aminodeoxychorismate synthase (pabB) in Clostridioides difficile

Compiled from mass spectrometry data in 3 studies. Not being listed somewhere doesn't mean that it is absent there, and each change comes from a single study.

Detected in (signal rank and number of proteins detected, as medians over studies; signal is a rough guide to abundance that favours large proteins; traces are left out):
- cultured cells (Clostridioides difficile with Agathobacter rectalis): no. 920 of 1700 (1 study)
- cultured cells: no. 880 of 1600 (1 study)

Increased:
- Clostridioides difficile 630 grown anaerobically in mGAM medium; co-culture with Agathobacter rectalis vs mono-culture: 2.1-fold (n=4)

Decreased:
- Clostridioides difficile ATCC 9689 cells grown in RCM medium in a transwell bottom chamber; co-culture with Bifidobacterium longum (separated by transwell membrane, 10 h) vs monoculture: 8.3-fold (n=4)